== Caenorhabditis elegans RNA helicase (C24H12.4a) ==

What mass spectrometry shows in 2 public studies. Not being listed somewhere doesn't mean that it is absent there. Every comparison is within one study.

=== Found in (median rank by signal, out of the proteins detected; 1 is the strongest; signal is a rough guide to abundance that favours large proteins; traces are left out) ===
  L4 larva	#1700 of 6000 (1 study)
  whole body	#1700 of 5800 (2 studies, 1700 to 1800)

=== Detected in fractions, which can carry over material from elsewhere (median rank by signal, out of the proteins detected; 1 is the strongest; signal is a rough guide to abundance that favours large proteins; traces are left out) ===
  L4 larva, mitochondria	#1600 of 5900 (1 study)